## Chlamydomonas reinhardtii RPS11 Ribosomal protein S11

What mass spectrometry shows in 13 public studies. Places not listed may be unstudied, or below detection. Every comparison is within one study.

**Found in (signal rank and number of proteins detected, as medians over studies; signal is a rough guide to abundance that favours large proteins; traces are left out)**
cultured cells — rank 280 of 1900 (11 studies, middle half 200 to 400)

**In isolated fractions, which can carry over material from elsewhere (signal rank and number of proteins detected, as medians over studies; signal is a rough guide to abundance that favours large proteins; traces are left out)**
cultured cells, extracellular vesicles — rank 240 of 1400 (1 study)
cultured cells, thylakoids — rank 610 of 2200 (1 study)